## SLC45A2 (Membrane-associated transporter protein), Homo sapiens [Q9UMX9]

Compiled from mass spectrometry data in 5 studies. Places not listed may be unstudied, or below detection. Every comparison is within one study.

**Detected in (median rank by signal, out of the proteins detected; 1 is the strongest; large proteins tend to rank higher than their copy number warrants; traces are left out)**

• K029A cells	rank 2300 of 6600 (1 study)
• UPMD2 cells	rank 2000 of 3200 (1 study)
• MEL202 R625G-DEG cells	rank 3300 of 7900 (1 study)

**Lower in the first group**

• chronic BRAF-inhibitor resistant vs parental, both DMSO-treated, in human K029A melanoma cells: 53× (n=3)
• doxycycline-induced CDS2 knockout vs DMSO vehicle, in human OMM2.5 uveal melanoma cells expressing Cas9 with a doxycycline-inducible CDS2 sgRNA: 1.4× (n=3)
• 48 h after enzymatic dissociation vs undissociated monolayer, in human induced pluripotent stem cell-derived retinal pigment epithelium monolayers: 1.5× (n=3)